## Homo sapiens Killer cell lectin-like receptor subfamily G member 2 (KLRG2)

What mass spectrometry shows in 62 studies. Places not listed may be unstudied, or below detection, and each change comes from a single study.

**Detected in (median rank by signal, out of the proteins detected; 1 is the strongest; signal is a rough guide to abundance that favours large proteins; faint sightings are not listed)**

• naive pluripotent stem cells [no. 930 of 4300 (1 study)]
• KURAMOCHI cells [no. 1200 of 5100 (1 study)]
• induced hepatocytes [no. 1400 of 5900 (1 study)]
• Kasumi-1 cells [no. 1400 of 4500 (1 study)]
• mammary xenograft tumor (Homo sapiens with Mus musculus) [no. 2100 of 8100 (1 study)]
• BeWo b30 cells [no. 2500 of 4000 (1 study)]
• HEK293T cells [no. 3700 of 7600 (6 studies, 2400 to 6400)]
• trophectoderm-like cells [no. 4100 of 8600 (1 study)]
• SK-BR-3 cells [no. 3300 of 5700 (2 studies, 3000 to 3700)]
• induced pluripotent stem cells [no. 3800 of 7100 (3 studies, 3000 to 5100)]
• HAP1 cells [no. 4100 of 7400 (6 studies, 3400 to 5800)]
• HEK293 cells [no. 4200 of 7400 (2 studies, 3500 to 4800)]
• KYSE-270 cells [no. 4600 of 8300 (1 study)]
• T47D cells [no. 3800 of 5600 (1 study)]
• KM12SM cells [no. 4300 of 6700 (1 study)]
• MCF7 cells [no. 4700 of 7800 (1 study)]
• embryonic stem cells [no. 5000 of 8100 (2 studies, 4400 to 5700)]
• prostate cancer cells [no. 5600 of 9600 (1 study)]
• MCF7 and T47D cells [no. 5100 of 7400 (1 study)]
• embryoid bodies [no. 6000 of 8900 (1 study)]

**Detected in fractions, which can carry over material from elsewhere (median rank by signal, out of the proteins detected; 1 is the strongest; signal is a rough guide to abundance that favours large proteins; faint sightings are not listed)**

• L363 cells, cell surface [no. 150 of 3000 (1 study)]
• T128 cells, cell surface [no. 620 of 2800 (1 study)]
• N/TERT keratinocytes, cell surface [no. 680 of 2800 (1 study)]
• Expi293F cells, extracellular vesicles [no. 850 of 2900 (1 study)]
• IMR-5 cells, plasma membrane [no. 1300 of 4500 (1 study)]

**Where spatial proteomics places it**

• plasma membrane [HCC827 cells, HEK293 cells]

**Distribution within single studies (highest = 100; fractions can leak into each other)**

• endometrium cancer cell lines 100, esophagus cancer cell lines 27, breast cancer cell lines 23, ovary cancer cell lines 13, down to soft tissue cancer cell lines 1
• SK-BR-3 cells 100, HCC1187 cells 28, HCC1937 cells 23, MCF7 cells 20, down to HCC1954 cells 10
• HCC1143 cells 100, HCC1419 cells 91, T47D cells 46, HCC38 cells 40, down to MDA-MB-157 cells 20
• HCC2157 cells 100, MDA-MB-453 cells 69, SUM185PE cells 49, HCC1599 cells 43, down to BT-549 cells 12
• MOLT-4 cells 100, NALM-16 cells 89, MOLT-16 cells 74, PF-382 cells 62, down to REH cells 4
• KURAMOCHI cells 100

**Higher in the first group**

• actinomycin D + nutlin-3a vs untreated [human A549 lung carcinoma cells (lysate)]: 28-fold (n=3)
• hypoxia (1% O2, 1 week) vs normoxia (21% O2) [human HEK293 wild-type cells]: 2.4-fold (n=3)
• TSPAN2 overexpression vs CD63 overexpression [extracellular vesicles from human HEK-293T cells]: 1.5-fold (n=3)
• induced hepatocytes vs iPSCs, both control [induced hepatocytes differentiated from human iPSCs in culture vs human induced pluripotent stem cells]: 2.9-fold (n=5)
• passage 0 vs day 17 of differentiation [human induced pluripotent stem cells differentiated into keratinocytes in culture]: 3-fold (n=5)
• squamous cell carcinoma vs adenocarcinoma [early-stage non-small cell lung cancer tumours]: 2.3-fold (n=32)
• co-culture with neural progenitor cells vs spheroids alone [human MCF-7 breast cancer cells FACS-sorted from 3D spheroids]: 1.7-fold (n=4)

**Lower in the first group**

• embryoid bodies vs iPSCs [embryoid bodies differentiated from human hi12 iPSCs vs human hi12 induced pluripotent stem cells]: 2.9-fold (n=3)
• embryoid body differentiation vs undifferentiated stem cells [embryoid bodies differentiated from human H9 embryonic stem cells vs human H9 embryonic stem cells]: 1.8-fold (n=3)
• NUP58 hypomorphic mutant clones vs empty vector control, both early passage [human HAP1 cells]: 1.4-fold (n=3)
• gefitinib-resistant HCC827/GR vs parental HCC827 [human HCC827 lung adenocarcinoma cells]: quantified only in HCC827 parental (n=3)
• MLN4924 (2 µM, 24 h) vs DMSO [human HEK293T cells]: 2.3-fold (n=3)
• chronic heat stress 39 °C for 1 day vs 37 °C, wild type [human HEK293T cells]: 2.1-fold (n=3)
• chronic heat stress 39 °C for 4 days vs 37 °C, Hsp90α knockout [human HEK293T cells]: 1.7-fold (n=3)
• TSPAN3 overexpression vs CD63 overexpression [extracellular vesicles from human HEK-293T cells]: 2-fold (n=3)
• MG132 vs DMSO in complete medium [human HEK293T cells]: 1.6-fold (n=4)
• MLN4924 vs DMSO in complete medium [human HEK293T cells]: 2.1-fold (n=4)
• MG132 vs DMSO in cysteine-free medium [human HEK293T cells]: 1.6-fold (n=4)
• MLN4924 vs DMSO in cysteine-free medium [human HEK293T cells]: 1.8-fold (n=4)
• HNF4A DNA-binding domain deletion vs wild type, at day 16 [immature hepatocytes (day 16 of differentiation) derived from human embryonic stem cells]: quantified only in Day 16 WT (n=4)
• iPSC-derived endothelial cells (day 21) vs undifferentiated iPSCs [human iPSC-derived endothelial cells vs human induced pluripotent stem cells]: quantified only in iPSC (n=3)
• day 7 of neuronal differentiation vs undifferentiated iPSCs [human KOLF2.1J iPSCs differentiated into neurons in culture]: 2100-fold (n=5)
• day 4 of differentiation vs day 0 iPSCs [human Ff-I01 iPSCs differentiated into hepatocyte-like cells in 2D culture]: 2.2-fold (n=2)
• day 7 of differentiation vs day 0 iPSCs [human Ff-I01 iPSCs differentiated into hepatocyte-like cells in 2D culture]: 3.5-fold (n=3)
• day 9 of differentiation vs day 0 iPSCs [human Ff-I01 iPSCs differentiated into hepatocyte-like cells in 2D culture]: 3.5-fold (n=3)
• day 11 of differentiation vs day 0 iPSCs [human Ff-I01 iPSCs differentiated into hepatocyte-like cells in 2D culture]: 4.2-fold (n=3)
• day 13 of differentiation vs day 0 iPSCs [human Ff-I01 iPSCs differentiated into hepatocyte-like cells in 2D culture]: 5.5-fold (n=3)
• LNCaP prostate cancer cells vs benign RWPE-1 cells, both in MEM [human LNCaP prostate cancer cells vs human RWPE-1 benign prostate epithelial cells]: quantified only in RWPE-1 MEM (n=3)
• long-term estrogen-deprived (LTED) vs parental, both serum-starved and unstimulated [human MCF7 breast cancer cells]: 5.1-fold (n=3)
• tamoxifen-resistant (TAMR) vs parental, both serum-starved and unstimulated [human MCF7 breast cancer cells]: 4.3-fold (n=3)
• long-term estrogen-deprived (LTED) cells in their own estrogen-free medium vs parental cells in normal medium [human MCF7 breast cancer cells]: 2.8-fold (n=3)
• tamoxifen-resistant (TAMR) cells with 4-hydroxytamoxifen vs parental cells in normal medium [human MCF7 breast cancer cells]: 2.5-fold (n=3)
• PC3 prostate cancer cells vs benign RWPE-1 cells, both in MEM [human PC3 prostate cancer cells vs human RWPE-1 benign prostate epithelial cells]: quantified only in RWPE-1 MEM (n=3)
• 10-fold excess cysteine vs complete medium (24 h) [human SKBR3 cells]: 1.9-fold (n=3)
• SW620 vs SW480 cells [human SW620 colorectal adenocarcinoma cells vs human SW480 colorectal adenocarcinoma cells]: 2-fold (n=3)

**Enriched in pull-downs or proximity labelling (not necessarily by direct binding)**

• FLAG-ACAD11 pull-down vs empty vector control pull-down [anti-FLAG pull-downs from human HEK293 cells]: 3.2-fold (n=5)

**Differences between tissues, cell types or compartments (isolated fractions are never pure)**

• 30,000 g pellet vs 10,000 g pellet [extracellular vesicles from conditioned medium of human Jurkat cells]: 1.9-fold higher (n=3)
• 100,000 g pellet vs 10,000 g pellet [extracellular vesicles from conditioned medium of human Jurkat cells]: 3.6-fold higher (n=3)
• KURAMOCHI vs OVSAHO cells [Homo sapiens]: quantified only in KURAMOCHI (n=6)
• KURAMOCHI vs NIHOVCAR3 cells [Homo sapiens]: quantified only in KURAMOCHI (n=6)
• KURAMOCHI vs CAOV3 cells [Homo sapiens]: quantified only in KURAMOCHI (n=6)

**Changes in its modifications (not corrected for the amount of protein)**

• S143 phosphorylation (A4D1S0): 14H SGK inhibitor vs DMSO, both with IGF1 [human HEK293 cells]: 1.6-fold lower (n=3)
• S143 phosphorylation (A4D1S0): 4 days vs 0 min of differentiation [human pluripotent stem cells differentiating into cerebral organoids]: 2.2-fold lower (n=4)
• S143 phosphorylation (A4D1S0): 8 days vs 0 min of differentiation [human pluripotent stem cells differentiating into cerebral organoids]: 3.8-fold lower (n=4)
• S158 phosphorylation (A4D1S0): HBSS starvation (1 h) vs fed DMEM [human A549 cells]: 1.6-fold lower (n=6)
• S158 phosphorylation (A4D1S0): 10% serum (10 min) vs untreated [human HaCaT cells]: 3.2-fold lower (n=4)
• S158 phosphorylation (A4D1S0): 10% serum (10 min) vs untreated [human ML-1 cells]: 8.1-fold lower (n=4)
• S177 phosphorylation (A4D1S0): 10% serum (10 min) vs untreated [human BT-474 cells]: 3.9-fold lower (n=4)
• S195 phosphorylation (A4D1S0): Prostetin (250 nM, 1 h) vs DMSO, both stimulated with bFGF [human D425 medulloblastoma cells]: 1.8-fold lower (n=3)
• S47 phosphorylation (A4D1S0): 1 day vs 0 min of differentiation [human pluripotent stem cells differentiating into cerebral organoids]: 1.3-fold lower (n=4)
• S47 phosphorylation (A4D1S0): 4 days vs 0 min of differentiation [human pluripotent stem cells differentiating into cerebral organoids]: 3.4-fold lower (n=4)
• S47 phosphorylation (A4D1S0): 8 days vs 0 min of differentiation [human pluripotent stem cells differentiating into cerebral organoids]: 4.2-fold lower (n=4)
• T141 phosphorylation (A4D1S0): 14H SGK inhibitor vs DMSO, both with IGF1 [human HEK293 cells]: 1.7-fold lower (n=3)
• T141 phosphorylation (A4D1S0): 8 days vs 0 min of differentiation [human pluripotent stem cells differentiating into cerebral organoids]: 3-fold lower (n=4)
• T181 phosphorylation (A4D1S0): 4 days vs 0 min of differentiation [human pluripotent stem cells differentiating into cerebral organoids]: 2.6-fold lower (n=4)
• T181 phosphorylation (A4D1S0): 8 days vs 0 min of differentiation [human pluripotent stem cells differentiating into cerebral organoids]: 3.3-fold lower (n=4)